ychF Ribosome-binding ATPase YchF in Pseudomonas aeruginosa

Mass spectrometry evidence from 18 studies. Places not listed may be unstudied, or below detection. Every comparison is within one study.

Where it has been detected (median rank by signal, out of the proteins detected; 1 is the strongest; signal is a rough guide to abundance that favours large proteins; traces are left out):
intracellular in epithelial cells (Pseudomonas aeruginosa with Homo sapiens) | #370 of 4200 (1 study)
cultured cells | #390 of 2800 (15 studies, middle half 310 to 830)
cultured cells (Pseudomonas aeruginosa with Pseudomonas phage phiKZ) | #400 of 3000 (2 studies, 280 to 530)
cultured cells (Pseudomonas aeruginosa with Pseudomonas phage WCHPA-P1) | #480 of 3400 (1 study)

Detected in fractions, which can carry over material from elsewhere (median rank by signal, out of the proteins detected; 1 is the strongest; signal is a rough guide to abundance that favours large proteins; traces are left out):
cultured cells, soluble fraction | #180 of 2200 (1 study)
cultured cells, polyphosphate granule-enriched pellet | #160 of 720 (1 study)

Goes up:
Pseudomonas aeruginosa UCBPP-PA14 cells in MOPS minimal medium; nutrient-replete growth vs 48 h nitrogen starvation: 5× (n=4)

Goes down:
Pseudomonas aeruginosa clinical isolate LESB58 grown in cation-adjusted Mueller-Hinton broth; carbenicillin (4 h) vs untreated 4 h control: 1.9× (n=4)